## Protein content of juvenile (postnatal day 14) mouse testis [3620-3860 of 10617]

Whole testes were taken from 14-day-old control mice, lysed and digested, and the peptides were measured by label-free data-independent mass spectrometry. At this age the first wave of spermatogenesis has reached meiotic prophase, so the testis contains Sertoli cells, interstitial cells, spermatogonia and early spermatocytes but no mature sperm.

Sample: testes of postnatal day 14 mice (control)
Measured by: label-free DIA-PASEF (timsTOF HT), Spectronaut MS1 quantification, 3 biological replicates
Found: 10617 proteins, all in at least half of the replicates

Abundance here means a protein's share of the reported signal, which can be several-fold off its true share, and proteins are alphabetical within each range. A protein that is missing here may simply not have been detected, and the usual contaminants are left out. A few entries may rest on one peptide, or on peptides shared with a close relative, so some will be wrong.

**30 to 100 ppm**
Symbol	Protein id
Abcf2	Q99LE6
Abhd11	Q8K4F5
Acat3	Q80X81
Adi1	Q99JT9
Agap3	Q8VHH5
Ahnak2	A0A7N9VR94
Aida	Q8C4Q6
Aktip	Q64362
Amacr	O09174
Anapc4	Q91W96
Apobec3	Q99J72
Apoc1	P34928
Araf	P04627
Arfgap2	Q99K28
Arhgap21	Q6DFV3
Arl2bp	Q9D385
Armc6	Q8BNU0
Ascc2	Q91WR3
Atp6v1h	Q8BVE3
Babam1	Q3UI43
Bacc1	Q9DCT6
Bcar3	Q9QZK2
C7	D3YXF5
Cachd1	Q6PDJ1
Camkk2	Q8C078
Cars1	Q9ER72
Caskin1	Q6P9K8
Casp9	Q8C3Q9
Ccdc12	Q8R344
Ccz1	Q8C1Y8
Cd81	P35762
Cdan1	Q8CC12
Cenph	Q9QYM8
Cep112	Q5PR68
Cep43	Q66JX5
Cep72	Q9D3R3
Chchd6	Q91VN4
Chdh	Q8BJ64
Chmp1a	Q921W0
Chmp2a	Q9DB34
Chmp6	P0C0A3
Ckmt1	P30275
Clasp2	Q8BRT1
Clpb	Q60649
Clybl	Q8R4N0
Cmas	Q99KK2
Col12a1	Q60847
Col6a4	A2AX52
Coq5	Q9CXI0
Coq7	P97478
Cpsf2	O35218
Creb1	Q01147
Csk	P41241
Cyp17a1	P27786
Cyp51a1	Q8K0C4
Dffa	O54786
Dhx40	Q6PE54
Dnaaf5	B9EJR8
Dnajb4	Q9D832
Dnajc2	P54103
Dpcd	Q8BPA8
Dph6	Q9CQ28
Dpm1	O70152
Dpy30	Q99LT0
Dynll1	P63168
Ecpas	Q6PDI5
Ecsit	A0A0R4J174
Egfr	Q01279
Ehbp1l1	E9QP49
Eml1	Q05BC3
Epg5	Q80TA9
Exosc1	Q9DAA6
Fadd	Q61160
Fah	P35505
Fam118b	Q8C569
Fer	P70451
Fntb	Q8K2I1
Gigyf2	Q6Y7W8
Golga5	Q9QYE6
Gpx7	Q99LJ6
Gstm3	P19639
Gtf2h4	O70422
Gtpbp6	Q3U6U5
Gyg1	Q9R062
Hdgfl1	Q2VPR5
Hjurp	Q6PG16
Hsdl1	Q8BTX9
Ift122	Q6NWV3
Igfbp7	Q61581
Il10rb	Q61190
Inpp5f	Q8CDA1
Inppl1	Q6P549
Insr	P15208
Iqsec2	Q5DU25
Isy1	Q69ZQ2
Itpkc	Q7TS72
Itsn1	Q9Z0R4
Kdsr	Q6GV12
Kif13a	F8VQ75
Kif5c	P28738
Kpna1	Q60960
L2hgdh	Q91YP0
Larp4	Q8BWW4
Leo1	Q5XJE5
Lims2	Q91XD2
Lin28a	Q8K3Y3
Lrrc40	Q9CRC8
Lrrfip2	A0A0G2JEP4
Lvrn	E9QJR0
Lxn	P70202
Ly75	Q60767
Maged1	Q9QYH6
Man2b1	O09159
Maoa	Q64133
Mapkapk3	Q3UMW7
Mavs	Q8VCF0
Memo1	Q91VH6
Mettl1	Q9Z120
Mettl8	B0R0U1
Mipep	A6H611
Morc3	F7BJB9
Mpeg1	E9QN37
Mphosph8	Q3TYA6
Mrps30	Q9D0G0
Mt2	P02798
Mtarc2	Q922Q1
Mtif3	Q9CZD5
Mtx2	O88441
Mvb12a	Q78HU3
Naa12	Q9CQX6
Nab1	Q61122
Nanp	Q9CPT3
Nat9	Q3UG98
Ncapg	E9PWG6
Nckap1	P28660
Ndufa2	Q9CQ75
Ndufa5	Q9CPP6
Ndufa6	Q9CQZ5
Nfya	P23708
Nid2	O88322
Nol9	Q3TZX8
Nt5dc1	Q8C5P5
Nup35	Q8R4R6
Nup85	Q8R480
Optn	Q8K3K8
Pcbp3	P57722
Pcolce	Q61398
Pdlim4	P70271
Pi16	Q9ET66
Pibf1	E9Q6K3
Pik3c3	Q6PF93
Plch1	Q4KWH5
Plekho2	Q8K124
Plin2	P43883
Polr3d	Q91WD1
Ppp4r1	E9PX53
Preb	Q9WUQ2
Prelp	Q9JK53
Prmt7	Q922X9
Prpf18	Q8BM39
Prpf39	E9QJV4
Ptprm	P28828
Q8C3W1	Q8C3W1
Rab24	P35290
Rab3gap2	Q8BMG7
Rab5b	P61021
Rabep2	Q91WG2
Rabif	Q91X96
Rassf2	Q8BMS9
Rassf5	Q5EBH1
Rbm26	Q6NZN0
Rbmxl2	Q9DAE2
Rcc1l	Q9CYF5
Rel	A4QPD3
Rhob	P62746
Rhog	P84096
Ripk3	Q9QZL0
Rnf14	Q9JI90
Rnf2	Q9CQJ4
Rps29	P62274
Rrp1	P56183
Saal1	Q9D2C2
Sat2	Q6P8J2
Scyl2	Q8CFE4
Sdcbp	O08992
Sec14l2	Q99J08
Sephs2	P97364
Septin4	P28661
Serhl	Q9EPB5
Sesn1	E9PXR3
Sgsh	Q9EQ08
Siae	P70665
Slc22a1	O08966
Smad2	Q62432
Smad4	P97471
Sms	P97355
Snap23	O09044
Sncb	Q91ZZ3
Snx27	Q3UHD6
Sod3	O09164
Sort1	Q6PHU5
Ssh1	Q76I79
Stat5a	P42230
Stk11ip	Q3TAA7
Sun2	Q8BJS4
Surf4	Q64310
Svbp	Q99LQ4
Swap70	Q6A028
Sypl1	O09117
Tbc1d2b	Q3U0J8
Tcaf1	Q8BNE1
Timm10	P62073
Tmem254	P0DN89
Tnik	P83510
Traf2	P39429
Trafd1	Q3UDK1
Trmt10a	A0A0R4J205
Tsc22d1	D3Z0V7
Tut1	Q8R3F9
Txndc9	Q9CQ79
Ube2f	Q9CY34
Ube2s	Q921J4
Ube4b	Q9ES00
Ubr1	O70481
Ubr4	A2AN08
Usp16	Q99LG0
Usp26	Q99MX1
Usp40	Q8BWR4
Usp8	Q80U87
Utp11	Q9CZJ1
Vipas39	Q8BGQ1
Vmn1r168	A0A494BA81
Vps41	Q5KU39
Xpot	A0A1W2P7Q6
Yju2	Q9D6J3
Ythdc2	B2RR83
Zc3h14	Q8BJ05
Zcchc8	Q9CYA6
Zfyve27	Q3TXX3
Znf428	Q8C1M2
Znrf2	Q71FD5